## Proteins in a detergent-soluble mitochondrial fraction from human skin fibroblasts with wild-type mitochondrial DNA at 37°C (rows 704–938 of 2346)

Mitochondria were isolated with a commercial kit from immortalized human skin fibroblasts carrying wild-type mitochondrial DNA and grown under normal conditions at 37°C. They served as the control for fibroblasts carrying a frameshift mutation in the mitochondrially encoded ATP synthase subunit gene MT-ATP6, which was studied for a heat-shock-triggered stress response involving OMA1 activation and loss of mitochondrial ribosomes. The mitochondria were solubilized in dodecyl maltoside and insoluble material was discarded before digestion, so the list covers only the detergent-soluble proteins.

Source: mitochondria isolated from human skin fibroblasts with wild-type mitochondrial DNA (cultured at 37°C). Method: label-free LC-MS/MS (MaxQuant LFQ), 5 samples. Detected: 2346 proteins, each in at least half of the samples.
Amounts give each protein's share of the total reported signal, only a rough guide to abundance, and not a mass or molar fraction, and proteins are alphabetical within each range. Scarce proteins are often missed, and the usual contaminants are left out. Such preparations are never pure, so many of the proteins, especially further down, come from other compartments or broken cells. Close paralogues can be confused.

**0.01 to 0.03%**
ACADSB (Short/branched chain specific acyl-CoA dehydrogenase, mitochondrial)  usual location: mitochondrion
ACIN1 (Apoptotic chromatin condensation inducer in the nucleus)  usual location: nucleus and nucleoplasm
ACTR2 (Actin-related protein 2)  usual location: cytoplasm and cytoskeleton
AHNAK2 (Protein AHNAK2)  usual location: nucleus
ANXA1 (Annexin A1)  usual location: nucleus and cytoplasm
AP2A2 (AP-2 complex subunit alpha-2)  usual location: cell membrane and membrane
APLP2 (Amyloid beta precursor like protein 2)  usual location: cell membrane and nucleus
ARL8B (ADP-ribosylation factor-like protein 8B)  usual location: late endosome membrane and lysosome
ARPC2 (Actin-related protein 2/3 complex subunit 2)  usual location: cytoplasm and cytoskeleton
ATP13A1 (Endoplasmic reticulum transmembrane helix translocase)  usual location: endoplasmic reticulum
ATP5PF (ATP synthase peripheral stalk subunit F6, mitochondrial)  usual location: mitochondrion
ATP6V1A (V-type proton ATPase catalytic subunit A)  usual location: cytoplasm and cytosol
ATP6V1B2 (V-type proton ATPase subunit B, brain isoform)  usual location: apical cell membrane and melanosome
BCAT2 (Branched-chain-amino-acid aminotransferase, mitochondrial)  usual location: mitochondrion
BCKDHB (2-oxoisovalerate dehydrogenase subunit beta, mitochondrial)  usual location: mitochondrion
BUB3 (Mitotic checkpoint protein BUB3)  usual location: nucleus and chromosome
CACNA2D1 (Voltage-dependent calcium channel subunit alpha-2/delta-1)  usual location: membrane and cell membrane
CARS2 (Probable cysteine--tRNA ligase, mitochondrial)  usual location: mitochondrion
CBR1 (Carbonyl reductase [NADPH] 1)  usual location: cytoplasm
CD47 (Leukocyte surface antigen CD47)  usual location: cell membrane
CD63 (CD63 antigen)  usual location: cell membrane and lysosome
CNP (2',3'-cyclic-nucleotide 3'-phosphodiesterase)  usual location: membrane and melanosome
COX6B1 (Cytochrome c oxidase subunit 6B1)  usual location: mitochondrion
CPT2 (Carnitine O-palmitoyltransferase 2, mitochondrial)  usual location: mitochondrion
CRAT (Carnitine O-acetyltransferase)  usual location: endoplasmic reticulum and peroxisome
CSRP1 (Cysteine and glycine-rich protein 1)  usual location: nucleus
CSRP2 (Cysteine and glycine-rich protein 2)  usual location: nucleus
CSTF2 (Cleavage stimulation factor subunit 2)  usual location: nucleus
CYB5A (Cytochrome b5)  usual location: endoplasmic reticulum and microsome membrane
DARS2 (Aspartate--tRNA ligase, mitochondrial)  usual location: mitochondrion
DAZAP1 (DAZ-associated protein 1)  usual location: cytoplasm and nucleus
DDAH1 (N(G),N(G)-dimethylarginine dimethylaminohydrolase 1)
DDX17 (Probable ATP-dependent RNA helicase DDX17)  usual location: nucleus and nucleolus
DDX3X/DDX3Y (ATP-dependent RNA helicase DDX3X)  usual location: cell membrane and nucleus
DHODH (Dihydroorotate dehydrogenase (quinone), mitochondrial)  usual location: mitochondrion
ECI1 (Enoyl-CoA delta isomerase 1, mitochondrial)  usual location: mitochondrion
EEF1B2 (Elongation factor 1-beta)
EHD1 (EH domain-containing protein 1)  usual location: recycling endosome membrane and early endosome membrane
ERO1A (ERO1-like protein alpha)  usual location: endoplasmic reticulum and Golgi
FAP (Prolyl endopeptidase FAP)  usual location: cell surface and cell membrane
FLNB (Filamin-B)  usual location: cytoplasm and cell cortex
FUS (RNA-binding protein FUS)  usual location: nucleus
G6PD (Glucose-6-phosphate 1-dehydrogenase)  usual location: cytoplasm and cytosol
GCDH (Glutaryl-CoA dehydrogenase, mitochondrial)  usual location: mitochondrion
GNA11 (Guanine nucleotide-binding protein subunit alpha-11)  usual location: cell membrane and cytoplasm
GNAS (Guanine nucleotide-binding protein G(s) subunit alpha isoforms short)  usual location: cell membrane
GOLGA2 (Golgin subfamily A member 2)  usual location: Golgi and endoplasmic reticulum
GOLGA4 (Golgin subfamily A member 4)  usual location: cytoplasm and Golgi
GOLGA5 (Golgin subfamily A member 5)  usual location: Golgi
GOLIM4 (Golgi integral membrane protein 4)  usual location: Golgi and endosome membrane
GREM1 (Gremlin-1)  usual location: secreted
GSR (Glutathione reductase, mitochondrial)  usual location: mitochondrion and cytoplasm
H3C1 (Histone H3.1)  usual location: nucleus and chromosome
HNRNPDL (Heterogeneous nuclear ribonucleoprotein D-like)  usual location: nucleus and cytoplasm
HNRNPF (Heterogeneous nuclear ribonucleoprotein F)  usual location: nucleus and nucleoplasm
HTATSF1 (17S U2 SnRNP complex component HTATSF1)  usual location: nucleus and chromosome
ICAM1 (Intercellular adhesion molecule 1)  usual location: membrane
IGF2R (Cation-independent mannose-6-phosphate receptor)  usual location: Golgi and endosome membrane
ILVBL (2-hydroxyacyl-CoA lyase 2)  usual location: endoplasmic reticulum
ISCU (Iron-sulfur cluster assembly enzyme ISCU)  usual location: mitochondrion and cytoplasm
ISLR (Immunoglobulin superfamily containing leucine-rich repeat protein)  usual location: secreted
ITGA1 (Integrin alpha-1)  usual location: membrane
ITGA3 (Integrin alpha-3)  usual location: cell membrane and cell projection
KRT19 (Keratin, type I cytoskeletal 19)
LAMB1 (Laminin subunit beta-1)  usual location: secreted and extracellular space
LSM4 (U6 snRNA-associated Sm-like protein LSm4)  usual location: nucleus
MAVS (Mitochondrial antiviral-signaling protein)  usual location: mitochondrion and peroxisome
MCFD2 (Multiple coagulation factor deficiency protein 2)  usual location: endoplasmic reticulum and Golgi
METAP1 (Methionine aminopeptidase 1)  usual location: cytoplasm
MICOS13 (MICOS complex subunit MIC13)  usual location: mitochondrion
MMAB (Corrinoid adenosyltransferase MMAB)  usual location: mitochondrion
MOGS (Mannosyl-oligosaccharide glucosidase)  usual location: endoplasmic reticulum
MRPL19 (Large ribosomal subunit protein bL19m)  usual location: mitochondrion
MRPL2 (Large ribosomal subunit protein uL2m)  usual location: mitochondrion
MRPL22 (Large ribosomal subunit protein uL22m)  usual location: mitochondrion
MRPL23 (Large ribosomal subunit protein uL23m)  usual location: mitochondrion
MRPL27 (Large ribosomal subunit protein bL27m)  usual location: mitochondrion
MRPL38 (Large ribosomal subunit protein mL38)  usual location: mitochondrion
MRPL40 (Large ribosomal subunit protein mL40)  usual location: mitochondrion
MRPL57 (Large ribosomal subunit protein mL63)  usual location: mitochondrion
MRPL58 (Large ribosomal subunit protein mL62)  usual location: mitochondrion
MRPS16 (Small ribosomal subunit protein bS16m)  usual location: mitochondrion
MRPS23 (Small ribosomal subunit protein mS23)  usual location: mitochondrion
MRPS9 (Small ribosomal subunit protein uS9m)  usual location: mitochondrion
MTCH1 (Mitochondrial carrier homolog 1)  usual location: mitochondrion
MYADM (Myeloid-associated differentiation marker)  usual location: membrane
NAP1L1 (Nucleosome assembly protein 1-like 1)  usual location: nucleus and melanosome
NCSTN (Nicastrin)  usual location: membrane and cytoplasmic vesicle membrane
NDUFAF2 (NADH dehydrogenase [ubiquinone] 1 alpha subcomplex assembly factor 2)  usual location: mitochondrion
NFU1 (NFU1 iron-sulfur cluster scaffold homolog, mitochondrial)  usual location: mitochondrion and cytoplasm
NLN (Neurolysin, mitochondrial)  usual location: mitochondrion and cytoplasm
NRP1 (Neuropilin-1)  usual location: secreted and mitochondrion
NUP35 (Nucleoporin NUP35)  usual location: nucleus and nuclear pore complex
NUP54 (Nucleoporin p54)  usual location: nucleus and nuclear pore complex
NUP62 (Nuclear pore glycoprotein p62)  usual location: nucleus and nuclear pore complex
PARK7 (Parkinson disease protein 7)  usual location: cell membrane and cytoplasm
PC (Pyruvate carboxylase, mitochondrial)  usual location: mitochondrion
PDLIM5 (PDZ and LIM domain protein 5)  usual location: postsynaptic density and presynapse
PDLIM7 (PDZ and LIM domain protein 7)  usual location: cytoplasm and cytoskeleton
PDP1 ([Pyruvate dehydrogenase [acetyl-transferring]]-phosphatase 1, mitochondrial)  usual location: mitochondrion
PDPR (Pyruvate dehydrogenase phosphatase regulatory subunit, mitochondrial)  usual location: mitochondrion
PELP1 (Proline-, glutamic acid- and leucine-rich protein 1)  usual location: nucleus and nucleolus
PFN1 (Profilin-1)  usual location: cytoplasm and cytoskeleton
PHB2 (Prohibitin-2)  usual location: mitochondrion and cytoplasm
PHF5A (PHD finger-like domain-containing protein 5A)  usual location: nucleus
PLAUR (Urokinase plasminogen activator surface receptor)  usual location: cell membrane and cell projection
POFUT1 (GDP-fucose protein O-fucosyltransferase 1)  usual location: endoplasmic reticulum
PRPF19 (Pre-mRNA-processing factor 19)  usual location: nucleus and nucleoplasm
PSMA1 (Proteasome subunit alpha type-1)  usual location: cytoplasm and nucleus
PSMA7/PSMA8 (Proteasome subunit alpha type-7)  usual location: cytoplasm and nucleus
PSMC4 (26S proteasome regulatory subunit 6B)  usual location: cytoplasm and nucleus
PTGS1 (Prostaglandin G/H synthase 1)  usual location: microsome membrane and endoplasmic reticulum
PTRH2 (Peptidyl-tRNA hydrolase 2, mitochondrial)  usual location: mitochondrion
RAB14 (Ras-related protein Rab-14)  usual location: recycling endosome and early endosome membrane
RAB3B (Ras-related protein Rab-3B)  usual location: cell membrane and Golgi
RALB (Ras-related protein Ral-B)  usual location: cell membrane and midbody
RALY (RNA-binding protein Raly)  usual location: nucleus
RHOG (Rho-related GTP-binding protein RhoG)  usual location: cell membrane
RMDN3 (Regulator of microtubule dynamics protein 3)  usual location: mitochondrion and cytoplasm
RPL13A (Large ribosomal subunit protein uL13)  usual location: cytoplasm
RPL24 (Large ribosomal subunit protein eL24)  usual location: cytoplasm
RPL37A (Large ribosomal subunit protein eL43)  usual location: cytoplasm
RPLP2 (Large ribosomal subunit protein P2)
RPS11 (Small ribosomal subunit protein uS17)  usual location: cytoplasm and nucleus
RPS19 (Small ribosomal subunit protein eS19)  usual location: cytoplasm and nucleus
RPS2 (Small ribosomal subunit protein uS5)  usual location: cytoplasm and nucleus
RPS3 (Small ribosomal subunit protein uS3)
RPS4X (Small ribosomal subunit protein eS4, X isoform)  usual location: cytoplasm and nucleus
RPSA (Small ribosomal subunit protein uS2)  usual location: cell membrane and cytoplasm
RSU1 (Ras suppressor protein 1)
SACM1L (Phosphatidylinositol-3-phosphatase SAC1)  usual location: endoplasmic reticulum and Golgi
SCO1 (Protein SCO1 homolog, mitochondrial)  usual location: mitochondrion
SEC11A (Signal peptidase complex catalytic subunit SEC11A)  usual location: endoplasmic reticulum
SEC23A (Protein transport protein Sec23A)  usual location: cytoplasmic vesicle and copii-coated vesicle membrane
SERBP1 (SERPINE1 mRNA-binding protein 1)  usual location: cytoplasm and nucleus
SF1 (Splicing factor 1)  usual location: nucleus
SF3B4 (Splicing factor 3B subunit 4)  usual location: nucleus
SLC25A12 (Electrogenic aspartate/glutamate antiporter SLC25A12, mitochondrial)  usual location: mitochondrion
SLC25A20 (Mitochondrial carnitine/acylcarnitine carrier protein)  usual location: mitochondrion
SLC25A22 (Mitochondrial glutamate carrier 1)  usual location: mitochondrion
SNRNP200 (U5 small nuclear ribonucleoprotein 200 kDa helicase)  usual location: nucleus
SNRPD2 (Small nuclear ribonucleoprotein Sm D2)  usual location: cytoplasm and cytosol
SNRPN/SNRPB (Small nuclear ribonucleoprotein-associated protein N)  usual location: nucleus
SNX9 (Sorting nexin-9)  usual location: cytoplasmic vesicle membrane and cell membrane
SPCS3 (Signal peptidase complex subunit 3)  usual location: endoplasmic reticulum
STIM1 (Stromal interaction molecule 1)  usual location: cell membrane and endoplasmic reticulum
STIP1 (Stress-induced-phosphoprotein 1)  usual location: cytoplasm and nucleus
STX4 (Syntaxin-4)  usual location: cell membrane and cell projection
SUN2 (SUN domain-containing protein 2)  usual location: nucleus and endosome membrane
TGOLN2 (Trans-Golgi network integral membrane protein 2)  usual location: cell membrane and Golgi
TM9SF1 (Transmembrane 9 superfamily member 1)  usual location: lysosome and cytoplasmic vesicle
TM9SF2 (Transmembrane 9 superfamily member 2)  usual location: endosome membrane and Golgi
TM9SF4 (Transmembrane 9 superfamily member 4)  usual location: membrane and Golgi
TMED4 (Transmembrane emp24 domain-containing protein 4)  usual location: endoplasmic reticulum
TPBG (Trophoblast glycoprotein)  usual location: cell membrane
TPM4 (Tropomyosin alpha-4 chain)  usual location: cytoplasm and cytoskeleton
UQCRH (Cytochrome b-c1 complex subunit 6, mitochondrial)  usual location: mitochondrion
VASP (Vasodilator-stimulated phosphoprotein)  usual location: cytoplasm and cytoskeleton
WDFY1 (WD repeat and FYVE domain-containing protein 1)  usual location: early endosome
WDR1 (WD repeat-containing protein 1)  usual location: cytoplasm and cytoskeleton
YARS1 (Tyrosine--tRNA ligase, cytoplasmic)  usual location: cytoplasm and nucleus
ZYX (Zyxin)  usual location: cytoplasm and cytoskeleton

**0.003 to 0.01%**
ABHD12 (Lysophosphatidylserine lipase ABHD12)  usual location: endoplasmic reticulum
ACLY (ATP-citrate synthase)  usual location: cytoplasm and cytosol
ANXA11 (Annexin A11)  usual location: cytoplasm and melanosome
APOL2 (Apolipoprotein L2)  usual location: cytoplasm
APP (Amyloid-beta precursor protein)  usual location: cell membrane and membrane
B4GALT1 (Beta-1,4-galactosyltransferase 1)  usual location: Golgi and cell membrane
CACYBP (Calcyclin-binding protein)  usual location: nucleus and cytoplasm
CLPB (Mitochondrial disaggregase)  usual location: mitochondrion
CNN2 (Calponin-2)
CNN3 (Calponin-3)
CNPY3 (Protein canopy homolog 3)  usual location: endoplasmic reticulum
CORO1B (Coronin-1B)  usual location: cytoplasm and cytoskeleton
CRTAP (Cartilage-associated protein)  usual location: secreted and extracellular space
DARS1 (Aspartate--tRNA ligase, cytoplasmic)  usual location: cytoplasm and cytosol
DBN1 (Drebrin)  usual location: cytoplasm and cell projection
DDRGK1 (DDRGK domain-containing protein 1)  usual location: endoplasmic reticulum
DPYSL2 (Dihydropyrimidinase-related protein 2)  usual location: cytoplasm and cytosol
DSTN (Destrin)
FAHD1 (Oxaloacetate tautomerase FAHD1, mitochondrial)  usual location: mitochondrion and cytoplasm
FAM114A1 (Protein NOXP20)  usual location: cytoplasm
FEN1 (Flap endonuclease 1)  usual location: nucleus and nucleolus
GNB4 (Guanine nucleotide-binding protein subunit beta-4)
GPX7 (Glutathione peroxidase 7)  usual location: secreted
HMGB2 (High mobility group protein B2)  usual location: nucleus and chromosome
KIF5B (Kinesin-1 heavy chain)  usual location: cytoplasm and cytoskeleton
LASP1 (LIM and SH3 domain protein 1)  usual location: cytoplasm and cell cortex
LOXL2 (Lysyl oxidase homolog 2)  usual location: secreted and extracellular space
M6PR (Cation-dependent mannose-6-phosphate receptor)  usual location: lysosome
MCU (Calcium uniporter protein, mitochondrial)  usual location: mitochondrion
MFN2 (Mitofusin-2)  usual location: mitochondrion
MKI67 (Proliferation marker protein Ki-67)  usual location: chromosome and nucleus
MRPL14 (Large ribosomal subunit protein uL14m)  usual location: mitochondrion
MRPL16 (Large ribosomal subunit protein uL16m)  usual location: mitochondrion
MRPL17 (Large ribosomal subunit protein bL17m)  usual location: mitochondrion
MRPL47 (Large ribosomal subunit protein uL29m)  usual location: mitochondrion
MRPL53 (Large ribosomal subunit protein mL53)  usual location: mitochondrion
MRPS5 (Small ribosomal subunit protein uS5m)  usual location: mitochondrion
MTX2 (Metaxin-2)  usual location: mitochondrion
NDUFS8 (NADH dehydrogenase [ubiquinone] iron-sulfur protein 8, mitochondrial)  usual location: mitochondrion
NHERF1 (Na(+)/H(+) exchange regulatory cofactor NHE-RF1)  usual location: cytoplasm and apical cell membrane
NME2/NME2P1 (Nucleoside diphosphate kinase B)  usual location: cytoplasm and cell projection
NT5DC2 (5'-nucleotidase domain-containing protein 2)  usual location: cytoplasm
NUP153 (Nuclear pore complex protein Nup153)  usual location: nucleus and nuclear pore complex
NUP50 (Nuclear pore complex protein Nup50)  usual location: nucleus and nuclear pore complex
OS9 (Protein OS-9)  usual location: endoplasmic reticulum
PEX14 (Peroxisomal membrane protein PEX14)  usual location: peroxisome
PHB1 (Prohibitin 1)  usual location: mitochondrion and nucleus
PI4K2A (Phosphatidylinositol 4-kinase type 2-alpha)  usual location: Golgi and membrane raft
PPIC (Peptidyl-prolyl cis-trans isomerase C)  usual location: cytoplasm
RAB1B/RAB1C (Ras-related protein Rab-1B)  usual location: cytoplasm and membrane
RAB32 (Ras-related protein Rab-32)  usual location: mitochondrion and cytoplasmic vesicle
RBBP7 (Histone-binding protein RBBP7)  usual location: nucleus
RPL15 (Large ribosomal subunit protein eL15)  usual location: cytoplasm
RPL26/RPL26L1 (Large ribosomal subunit protein uL24)  usual location: cytoplasm
RPL36 (Large ribosomal subunit protein eL36)  usual location: cytoplasm and cytosol
RPS13 (Small ribosomal subunit protein uS15)  usual location: cytoplasm and nucleus
RUVBL2 (RuvB-like 2)  usual location: nucleus and nucleoplasm
S100A10 (Protein S100-A10)
SCFD1 (Sec1 family domain-containing protein 1)  usual location: cytoplasm and endoplasmic reticulum
SGCB (Beta-sarcoglycan)  usual location: cell membrane and sarcolemma
SLC12A4 (Solute carrier family 12 member 4)  usual location: cell membrane
SLC16A3 (Monocarboxylate transporter 4)  usual location: cell membrane and basolateral cell membrane
SMU1 (WD40 repeat-containing protein SMU1)  usual location: cytoplasm and nucleus
SNRPB2 (U2 small nuclear ribonucleoprotein B'')  usual location: nucleus
SNTB1 (Beta-1-syntrophin)  usual location: cell membrane and sarcolemma
SRP54 (Signal recognition particle subunit SRP54)  usual location: nucleus and cytoplasm
SUMF2 (Inactive C-alpha-formylglycine-generating enzyme 2)  usual location: endoplasmic reticulum
TBRG4 (FAST kinase domain-containing protein 4)  usual location: mitochondrion
TCIRG1 (V-type proton ATPase 116 kDa subunit a 3)  usual location: membrane
TMTC3 (Protein O-mannosyl-transferase TMTC3)  usual location: membrane and endoplasmic reticulum
TOR1A (Torsin-1A)  usual location: endoplasmic reticulum and nucleus
TOR1B (Torsin-1B)  usual location: endoplasmic reticulum and nucleus
TXN (Thioredoxin)  usual location: nucleus and cytoplasm